## yfkI (Uncharacterized protein YfkI), Bacillus subtilis

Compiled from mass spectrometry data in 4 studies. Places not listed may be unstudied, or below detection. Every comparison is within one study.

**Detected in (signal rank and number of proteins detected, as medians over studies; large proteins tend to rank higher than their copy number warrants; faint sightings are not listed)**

* cultured cells [no. 1300 of 2000 (2 studies, 1200 to 1400)]

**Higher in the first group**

* 3% ethanol (60 min) vs untreated [Bacillus subtilis PY79 wild-type cells]: quantified only in WT ethanol (n=3)
* 3% ethanol (60 min) vs untreated, in rsbRA/rsbS stop-codon strain [Bacillus subtilis PY79 cells with stop codons in rsbRA and rsbS and deletion of other stressosome components]: quantified only in Stop ethanol (n=3)
* 15 min at 54 °C vs before heat shock, wild type [Bacillus subtilis cultures grown in LB medium at 37 °C]: 8.4-fold (n=3)
* 30 min at 54 °C vs before heat shock, wild type [Bacillus subtilis cultures grown in LB medium at 37 °C]: 6.2-fold (n=3)
* 60 min at 54 °C vs before heat shock, wild type [Bacillus subtilis cultures grown in LB medium at 37 °C]: 11-fold (n=3)
* 30 min at 54 °C vs before heat shock, ymcA deletion [Bacillus subtilis cultures grown in LB medium at 37 °C]: 11-fold (n=3)
* 60 min at 54 °C vs before heat shock, ymcA deletion [Bacillus subtilis cultures grown in LB medium at 37 °C]: 8.9-fold (n=3)
* transition phase vs late exponential phase, (p)ppGpp0 mutant [Bacillus subtilis 168 cells grown in LB]: 9.8-fold (n=4)

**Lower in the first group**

* 20 h vs 8 h of biofilm growth [pellicle biofilm of Bacillus subtilis NCIB 3610]: 7.7-fold (n=3)